PP_0097 – DNA-binding protein in Pseudomonas putida [Q88RN2]

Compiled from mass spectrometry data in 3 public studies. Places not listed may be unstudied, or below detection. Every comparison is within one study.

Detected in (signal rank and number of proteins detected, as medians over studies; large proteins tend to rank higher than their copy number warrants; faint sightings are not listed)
- cultured cells [rank 1700 of 3200 (2 studies, 1400 to 1900)]

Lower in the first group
- Pseudomonas putida KT2440 engineered strain 2595; 48 h vs 8 h in tubes: 2x (n=3)
- Pseudomonas putida KT2440 cells; 50 uM PQQ vs DMSO, start-phase culture: 2.9x (n=4)